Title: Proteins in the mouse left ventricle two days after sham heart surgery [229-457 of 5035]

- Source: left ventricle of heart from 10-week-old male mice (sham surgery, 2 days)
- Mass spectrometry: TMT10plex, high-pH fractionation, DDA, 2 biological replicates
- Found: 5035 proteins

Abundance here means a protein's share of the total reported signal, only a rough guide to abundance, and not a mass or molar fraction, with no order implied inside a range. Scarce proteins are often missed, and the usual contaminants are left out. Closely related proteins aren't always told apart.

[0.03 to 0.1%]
- Mitochondrial potassium channel ATP-binding subunit (Abcb8)
- Acetyl-CoA carboxylase 2 (Acacb)
- Short/branched chain specific acyl-CoA dehydrogenase, mitochondrial (Acadsb)
- Cytoplasmic aconitate hydratase (Aco1)
- Medium-chain acyl-CoA ligase ACSF2, mitochondrial (Acsf2)
- Alpha-actinin-4 (Actn4)
- Actin-related protein 2 (Actr2)
- Actin-related protein 3 (Actr3)
- Alcohol dehydrogenase class-3 (Adh5)
- Adenylosuccinate synthetase isozyme 1 (Adss1)
- Adenosylhomocysteinase (Ahcy)
- Adenylate kinase 2, mitochondrial (Ak2)
- GTP:AMP phosphotransferase AK3, mitochondrial (Ak3)
- Aflatoxin B1 aldehyde reductase member 2 (Akr7a2)
- Succinate-semialdehyde dehydrogenase, mitochondrial (Aldh5a1)
- Fructose-bisphosphate aldolase A (Aldoa)
- Annexin A1 (Anxa1)
- Apolipoprotein A-IV (Apoa4)
- Apolipoprotein B-100 (Apob)
- MICOS complex subunit Mic26 (Apoo)
- MICOS complex subunit Mic27 (Apool)
- Bifunctional purine biosynthesis protein ATIC (Atic)
- Sodium/potassium-transporting ATPase subunit beta-1 (Atp1b1)
- ATP synthase F(1) complex subunit alpha, mitochondrial (Atp5f1a)
- Branched-chain-amino-acid aminotransferase, mitochondrial (Bcat2)
- Basigin (Bsg)
- eIF5-mimic protein 1 (Bzw2)
- Complement C4-B (C4b)
- Calreticulin (Calr)
- Cullin-associated NEDD8-dissociated protein 1 (Cand1)
- Catalase (Cat)
- Caveolae-associated protein 2 (Cavin2)
- Carbonyl reductase [NADPH] 1 (Cbr1)
- T-complex protein 1 subunit beta (Cct2)
- T-complex protein 1 subunit gamma (Cct3)
- T-complex protein 1 subunit eta (Cct7)
- Platelet glycoprotein 4 (Cd36)
- Carboxylesterase 1D (Ces1d)
- Cytoskeleton-associated protein 4 (Ckap4)
- Creatine kinase B-type (Ckb)
- Creatine kinase M-type (Ckm)
- Coatomer subunit alpha (Copa)
- Ubiquinone biosynthesis monooxygenase COQ6, mitochondrial (Coq6)
- NADPH-dependent 3-demethoxyubiquinone 3-hydroxylase, mitochondrial (Coq7)
- Atypical kinase COQ8A, mitochondrial (Coq8a)
- Ubiquinone biosynthesis protein COQ9, mitochondrial (Coq9)
- Alpha-crystallin B chain (Cryab)
- Exportin-2 (Cse1l)
- Cysteine and glycine-rich protein 3 (Csrp3)
- Cathepsin D (Ctsd)
- NADH-cytochrome b5 reductase 3 (Cyb5r3)
- Aspartate--tRNA ligase, cytoplasmic (Dars1)
- Lipoamide acyltransferase component of branched-chain alpha-keto acid dehydrogenase complex, mitochondrial (Dbt)
- DNA damage-binding protein 1 (Ddb1)
- D-glutamate cyclase, mitochondrial (Dglucy)
- Dehydrogenase/reductase SDR family member 4 (Dhrs4)
- Proteasome adapter and scaffold protein ECM29 (Ecpas)
- Early endosome antigen 1 (Eea1)
- Eukaryotic translation initiation factor 3 subunit A (Eif3a)
- Eukaryotic translation initiation factor 4 gamma 1 (Eif4g1)
- Alpha-enolase (Eno1)
- calmodulin 3 (ENSMUSP00000019514.9)
- vacuolar protein sorting 13D (ENSMUSP00000020441.6)
- Rho-associated coiled-coil containing protein ki (ENSMUSP00000020904.6)
- spectrin beta, erythrocytic (ENSMUSP00000021458.6)
- AU RNA binding protein/enoyl-coenzyme A hydrata (ENSMUSP00000021913.9)
- ferrochelatase (ENSMUSP00000025484.7)
- hydroxysteroid (17-beta) dehydrogenase 10 (ENSMUSP00000026289.3)
- laminin, gamma 1 (ENSMUSP00000027752.8)
- perlecan (heparan sulfate proteoglycan 2) (ENSMUSP00000030547.8)
- CAP-GLY domain containing linker protein 1 (ENSMUSP00000031382.7)
- cullin 5 (ENSMUSP00000034529.7)
- EH domain binding protein 1-like 1 (ENSMUSP00000037656.8)
- cytoskeleton associated protein 5 (ENSMUSP00000046263.9)
- sepiapterin reductase (ENSMUSP00000048111.7)
- cardiomyopathy associated 5 (ENSMUSP00000050408.3)
- acyl-Coenzyme A dehydrogenase family, member 8 (ENSMUSP00000054370.7)
- reticulon 4 interacting protein 1 (ENSMUSP00000060940.5)
- pyruvate carboxylase (ENSMUSP00000063825.6)
- branched chain ketoacid dehydrogenase E1, alpha (ENSMUSP00000071292.6)
- peroxiredoxin 6 (ENSMUSP00000071636.5)
- utrophin (ENSMUSP00000076093.4)
- protein disulfide isomerase associated 4 (ENSMUSP00000076521.7)
- poly(A) binding protein, cytoplasmic 4 (ENSMUSP00000079070.6)
- ubiquitin specific peptidase 9, X chromosome (ENSMUSP00000086716.4)
- clustered mitochondria (cluA/CLU1) homolog (ENSMUSP00000090593.5)
- ubiquitin specific peptidase 24 (ENSMUSP00000092538.4)
- serine (or cysteine) peptidase inhibitor, c (ENSMUSP00000105922.2)
- xin actin-binding repeat containing 1 (ENSMUSP00000107262.2)
- translocated promoter region, nuclear basket pro (ENSMUSP00000112606.2)
- insulin degrading enzyme (ENSMUSP00000121358.1)
- CLIP associating protein 1 (ENSMUSP00000128089.2)
- predicted gene 20390 (ENSMUSP00000132590.1)
- heterogeneous nuclear ribonucleoprotein K (ENSMUSP00000135647.1)
- ATP synthase mitochondrial F1 complex assembl (ENSMUSP00000135831.1)
- microtubule-associated protein 4 (ENSMUSP00000143171.1)
- Ezrin (Ezr)
- Fibrillin-1 (Fbn1)
- Fibrinogen beta chain (Fgb)
- Fibrinogen gamma chain (Fgg)
- Peptidyl-prolyl cis-trans isomerase FKBP4 (Fkbp4)
- Filamin-B (Flnb)
- Flotillin-2 (Flot2)
- FUN14 domain-containing protein 2 (Fundc2)
- Trifunctional purine biosynthetic protein adenosine-3 (Gart)
- Glutamine amidotransferase-like class 1 domain-containing protein 3, mitochondrial (Gatd3)
- Vitamin D-binding protein (Gc)
- Glutaryl-CoA dehydrogenase, mitochondrial (Gcdh)
- Stalled ribosome sensor GCN1 (Gcn1)
- Rab GDP dissociation inhibitor beta (Gdi2)
- Golgin subfamily A member 4 (Golga4)
- Glycerol-3-phosphate dehydrogenase [NAD(+)], cytoplasmic (Gpd1)
- Glycerol-3-phosphate dehydrogenase 1-like protein (Gpd1l)
- GrpE protein homolog 1, mitochondrial (Grpel1)
- Glutathione S-transferase Mu 1 (Gstm1)
- Glycogen [starch] synthase, muscle (Gys1)
- Heterogeneous nuclear ribonucleoprotein M (Hnrnpm)
- Peroxisomal multifunctional enzyme type 2 (Hsd17b4)
- Heat shock protein 105 kDa (Hsph1)
- E3 ubiquitin-protein ligase HUWE1 (Huwe1)
- Isoleucine--tRNA ligase, cytoplasmic (Iars1)
- Scaffold protein ILK (Ilk)
- Ras GTPase-activating-like protein IQGAP1 (Iqgap1)
- Integrin beta-1 (Itgb1)
- Junction plakoglobin (Jup)
- Lysine--tRNA ligase (Kars1)
- Kinesin-1 heavy chain (Kif5b)
- Importin subunit beta-1 (Kpnb1)
- Laminin subunit alpha-2 (Lama2)
- Laminin subunit beta-1 (Lamb1)
- Leucine--tRNA ligase, cytoplasmic (Lars1)
- LIM domain-binding protein 3 (Ldb3)
- Leukotriene A-4 hydrolase (Lta4h)
- Microtubule-associated protein 4 (Map4)
- Methylcrotonoyl-CoA carboxylase beta chain, mitochondrial (Mccc2)
- NADP-dependent malic enzyme, mitochondrial (Me3)
- Mitofusin-1 (Mfn1)
- Small ribosomal subunit protein mS27 (Mrps27)
- Cytochrome c oxidase subunit 2 (Mtco2)
- C-1-tetrahydrofolate synthase, cytoplasmic (Mthfd1)
- Nicotinamide phosphoribosyltransferase (Nampt)
- Nucleolin (Ncl)
- Protein NDRG2 (Ndrg2)
- NADH dehydrogenase [ubiquinone] 1 alpha subcomplex subunit 2 (Ndufa2)
- NADH dehydrogenase [ubiquinone] 1 alpha subcomplex subunit 5 (Ndufa5)
- NADH dehydrogenase [ubiquinone] 1 alpha subcomplex subunit 7 (Ndufa7)
- NADH dehydrogenase [ubiquinone] 1 beta subcomplex subunit 4 (Ndufb4)
- NADH dehydrogenase [ubiquinone] 1 beta subcomplex subunit 6 (Ndufb6)
- NADH dehydrogenase [ubiquinone] 1 beta subcomplex subunit 7 (Ndufb7)
- NADH dehydrogenase [ubiquinone] 1 beta subcomplex subunit 9 (Ndufb9)
- NADH dehydrogenase [ubiquinone] iron-sulfur protein 7, mitochondrial (Ndufs7)
- NADH dehydrogenase [ubiquinone] iron-sulfur protein 8, mitochondrial (Ndufs8)
- E3 ubiquitin-protein ligase NEDD4 (Nedd4)
- Cysteine desulfurase (Nfs1)
- Ornithine aminotransferase, mitochondrial (Oat)
- Obg-like ATPase 1 (Ola1)
- 5-oxoprolinase (Oplah)
- Protein kinase C and casein kinase substrate in neurons protein 2 (Pacsin2)
- 4'-phosphopantetheine phosphatase (Pank4)
- [Pyruvate dehydrogenase (acetyl-transferring)] kinase isozyme 2, mitochondrial (Pdk2)
- Pyruvate dehydrogenase phosphatase regulatory subunit, mitochondrial (Pdpr)
- ATP-dependent 6-phosphofructokinase, platelet type (Pfkp)
- Phosphoglycerate mutase 2 (Pgam2)
- 6-phosphogluconate dehydrogenase, decarboxylating (Pgd)
- Phosphoglucomutase-like protein 5 (Pgm5)
- Presequence protease, mitochondrial (Pitrm1)
- Pyridoxal phosphate homeostasis protein (Plpbp)
- Polyribonucleotide nucleotidyltransferase 1, mitochondrial (Pnpt1)
- Inorganic pyrophosphatase 2, mitochondrial (Ppa2)
- Peptidyl-prolyl cis-trans isomerase A (Ppia)
- Peptidyl-prolyl cis-trans isomerase B (Ppib)
- Peptidyl-prolyl cis-trans isomerase F, mitochondrial (Ppif)
- Protein phosphatase 1 regulatory subunit 3A (Ppp1r3a)
- Thioredoxin-dependent peroxide reductase, mitochondrial (Prdx3)
- 26S proteasome regulatory subunit 4 (Psmc1)
- 26S proteasome regulatory subunit 6A (Psmc3)
- 26S proteasome regulatory subunit 6B (Psmc4)
- 26S proteasome regulatory subunit 8 (Psmc5)
- 26S proteasome regulatory subunit 10B (Psmc6)
- 26S proteasome non-ATPase regulatory subunit 1 (Psmd1)
- 26S proteasome non-ATPase regulatory subunit 11 (Psmd11)
- 26S proteasome non-ATPase regulatory subunit 2 (Psmd2)
- 26S proteasome non-ATPase regulatory subunit 3 (Psmd3)
- Tyrosine-protein phosphatase non-receptor type 11 (Ptpn11)
- Glutamine--tRNA ligase (Qars1)
- Ras-related protein Rab-1B (Rab1b)
- Arginine--tRNA ligase, cytoplasmic (Rars1)
- Radixin (Rdx)
- Large ribosomal subunit protein uL3-like (Rpl3l)
- Large ribosomal subunit protein uL4 (Rpl4)
- Large ribosomal subunit protein eL6 (Rpl6)
- Large ribosomal subunit protein uL10 (Rplp0)
- Small ribosomal subunit protein uS5 (Rps2)
- Small ribosomal subunit protein uS3 (Rps3)
- Small ribosomal subunit protein eS1 (Rps3a)
- RNA-splicing ligase RtcB homolog (Rtcb)
- Sorting and assembly machinery component 50 homolog (Samm50)
- Epimerase family protein SDR39U1 (Sdr39u1)
- Protein transport protein Sec31A (Sec31a)
- Antithrombin-III (Serpinc1)
- Histone-lysine N-methyltransferase Smyd1 (Smyd1)
- Staphylococcal nuclease domain-containing protein 1 (Snd1)
- Mitochondrial inner membrane m-AAA protease component paraplegin (Spg7)
- Spectrin alpha chain, erythrocytic 1 (Spta1)
- Succinate--CoA ligase [ADP/GDP-forming] subunit alpha, mitochondrial (Suclg1)
- Transgelin (Tagln)
- Transaldolase (Taldo1)
- Threonine--tRNA ligase 1, cytoplasmic (Tars1)
- T-complex protein 1 subunit alpha (Tcp1)
- Mitochondrial import inner membrane translocase subunit TIM44 (Timm44)
- Troponin C, slow skeletal and cardiac muscles (Tnnc1)
- Tripeptidyl-peptidase 2 (Tpp2)
- Tubulin alpha-4A chain (Tuba4a)
- Beta-taxilin (Txlnb)
- E3 ubiquitin-protein ligase UBR4 (Ubr4)
- Protein unc-45 homolog B (Unc45b)
- Cytochrome b-c1 complex subunit Rieske, mitochondrial (Uqcrfs1)
- Cytochrome b-c1 complex subunit 8 (Uqcrq)
- General vesicular transport factor p115 (Uso1)
- Ubiquitin carboxyl-terminal hydrolase 5 (Usp5)
- Valine--tRNA ligase (Vars1)
- Non-selective voltage-gated ion channel VDAC3 (Vdac3)
- Intermembrane lipid transfer protein VPS13C (Vps13c)
- Vacuolar protein sorting-associated protein 35 (Vps35)
- von Willebrand factor A domain-containing protein 5A (Vwa5a)
- WD repeat-containing protein 1 (Wdr1)
- Xanthine dehydrogenase/oxidase (Xdh)
- 14-3-3 protein gamma (Ywhag)
- 14-3-3 protein zeta/delta (Ywhaz)